# panC Pantothenate synthetase in Bacteroides thetaiotaomicron

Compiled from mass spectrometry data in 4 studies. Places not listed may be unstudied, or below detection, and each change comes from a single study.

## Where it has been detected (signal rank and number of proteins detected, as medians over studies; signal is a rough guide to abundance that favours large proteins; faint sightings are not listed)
* cultured cells (Bacteroides thetaiotaomicron with Agathobacter rectalis): #440 of 2000 (1 study)
* cultured cells: #440 of 1900 (4 studies, 410 to 510)

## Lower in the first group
* BT1221 (G6PDH) deletion vs wild type, in whole cells of Bacteroides thetaiotaomicron VPI-5482: 1.7-fold (n=6)
* rokA (glucokinase) deletion vs wild type, in whole cells of Bacteroides thetaiotaomicron VPI-5482: 2.3-fold (n=5)
* rokA deletion in ppGpp0 background vs ppGpp0 alone, in whole cells of Bacteroides thetaiotaomicron VPI-5482: 2.7-fold (n=6)